**4,6-Diamino-5-formamidopyrimidine**

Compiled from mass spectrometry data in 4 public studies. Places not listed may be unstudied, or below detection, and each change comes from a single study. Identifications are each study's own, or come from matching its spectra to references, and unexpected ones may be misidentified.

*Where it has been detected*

- jejunum lumen (Homo sapiens) — 1 study
- blood serum (Homo sapiens) — 1 study
- urine (Homo sapiens) — 1 study
- cecal contents (Mus musculus) — 1 study
- cecal contents (Mus musculus with Eggerthella lenta) — 1 study
- large intestine contents (Mus musculus) — 1 study
- large intestine contents (Mus musculus with Eggerthella lenta) — 1 study
- small intestine contents (Mus musculus) — 1 study
- small intestine contents (Mus musculus with Eggerthella lenta) — 1 study